== Saccharomyces cerevisiae SMC2 (Structural maintenance of chromosomes protein 2) ==

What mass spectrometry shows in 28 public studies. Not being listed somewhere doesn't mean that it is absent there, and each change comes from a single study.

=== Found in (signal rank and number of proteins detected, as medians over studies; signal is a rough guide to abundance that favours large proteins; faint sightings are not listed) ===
• cultured cells; rank 2100 of 3800 (24 studies, middle half 1500 to 2500)

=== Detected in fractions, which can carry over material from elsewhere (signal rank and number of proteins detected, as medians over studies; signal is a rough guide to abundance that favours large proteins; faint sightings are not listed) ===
• cultured cells, chromatin; rank 140 of 4300 (2 studies, 92 to 190)
• cultured cells, nucleus; rank 740 of 3400 (1 study)
• cultured cells, carbonate-washed membranes; rank 790 of 2900 (1 study)
• cultured cells, crude membranes; rank 920 of 3500 (1 study)

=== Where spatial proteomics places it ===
• nucleus; yeast cells

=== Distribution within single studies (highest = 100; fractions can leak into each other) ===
• fractions of cultured cells: carbonate-washed membranes 100, ER membranes, Rtn1 immunoisolation 85, crude membranes 83, whole 57
• fractions of cultured cells: 100 kDa filter retentate 100, 50 kDa filter retentate 64, 30 kDa filter retentate 3

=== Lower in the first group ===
• chromatin fraction of alpha-factor G1-arrested Saccharomyces cerevisiae cells; Zeocin vs untreated, in wild-type cells: 2.1× (n=3)

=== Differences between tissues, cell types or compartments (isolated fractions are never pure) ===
• Saccharomyces cerevisiae cells expressing Elo3 bait grown in SCD complete medium; Elo3-isolated ER membranes vs whole cell lysate: 2.2× higher (n=3)
• Saccharomyces cerevisiae cells expressing Rtn1 bait grown in SCD complete medium; Rtn1-isolated ER membranes vs whole cell lysate: 2.2× higher (n=3)